**TGGT1_213280 (SAG-related sequence SRS25), Toxoplasma gondii**

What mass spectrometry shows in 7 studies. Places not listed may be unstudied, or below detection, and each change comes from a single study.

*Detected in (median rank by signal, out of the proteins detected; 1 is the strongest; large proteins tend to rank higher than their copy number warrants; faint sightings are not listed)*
• cultured cells: rank 330 of 2600 (1 study)
• tachyzoites: rank 700 of 4400 (3 studies, 290 to 890)

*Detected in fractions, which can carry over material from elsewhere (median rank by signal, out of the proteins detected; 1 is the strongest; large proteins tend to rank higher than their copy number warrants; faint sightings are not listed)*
• tachyzoites, ectosomes: rank 21 of 230 (1 study)
• tachyzoites, exosomes: rank 29 of 320 (1 study)
• tachyzoites, secreted proteins: rank 71 of 610 (1 study)

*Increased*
• Toxoplasma gondii infection vs uninfected [cultured human cells]: quantified only in infected (n=6)
• iron depletion (deferoxamine) vs control [Toxoplasma gondii GT1 tachyzoites purified from infected human foreskin fibroblast cultures]: 2.6-fold (n=3)
• 1% oxygen vs 21% oxygen, in parasites with RNA-binding-deficient TgPRO mutant [Toxoplasma gondii tachyzoites (RH dKU80 background) complemented with TgPRO, grown in human fibroblasts and isolated]: 1.4-fold (n=3)